**HLP (Large ribosomal subunit protein uL14mz), Arabidopsis thaliana**

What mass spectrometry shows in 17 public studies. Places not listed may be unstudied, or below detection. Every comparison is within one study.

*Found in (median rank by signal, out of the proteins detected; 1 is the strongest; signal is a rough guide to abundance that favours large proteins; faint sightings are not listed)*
- whole plant	#1900 of 7700 (2 studies, 1600 to 2100)
- root	#2200 of 6200 (4 studies, 2000 to 2700)
- cultured cells	#1800 of 3100 (2 studies, 1700 to 1900)
- cell suspension culture	#2300 of 4800 (1 study)
- mature pollen	#2400 of 3700 (1 study)
- seedling	#3800 of 6400 (2 studies, 3600 to 3900)
- seed	#4700 of 7800 (1 study)

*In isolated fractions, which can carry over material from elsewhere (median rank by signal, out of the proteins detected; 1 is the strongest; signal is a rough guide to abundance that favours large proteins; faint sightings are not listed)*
- seed, monosomes	#1000 of 6300 (1 study)

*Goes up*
- ciaf1-1 mutant vs wild type Col-0 — leaves of mature rosette of Arabidopsis thaliana — 1.4-fold (n=2)

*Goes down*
- Cvi-0 vs Col-0, imbibed seeds, monosomal fraction — seeds of Arabidopsis thaliana accession Cvi-0 vs seeds of Arabidopsis thaliana accession Col-0 — 3.1-fold (n=3)

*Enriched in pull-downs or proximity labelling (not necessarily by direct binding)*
- mtIF3-HA pull-down vs wild-type control pull-down — anti-HA pull-downs from mitochondria purified from Arabidopsis thaliana — 7.8-fold (n=2)
- TurboID-ROP6 pull-down vs TurboID-YFP alone, both mock-treated — streptavidin pull-downs from 7-day-old Arabidopsis thaliana seedlings expressing TurboID-Venus-ROP6 vs streptavidin pull-downs from 7-day-old Arabidopsis thaliana seedlings expressing TurboID-YFP — 6.5-fold (n=3)
- TurboID-ROP6 pull-down vs TurboID-YFP alone, both IAA-treated — streptavidin pull-downs from 7-day-old Arabidopsis thaliana seedlings expressing TurboID-Venus-ROP6 vs streptavidin pull-downs from 7-day-old Arabidopsis thaliana seedlings expressing TurboID-YFP — 3.4-fold (n=3)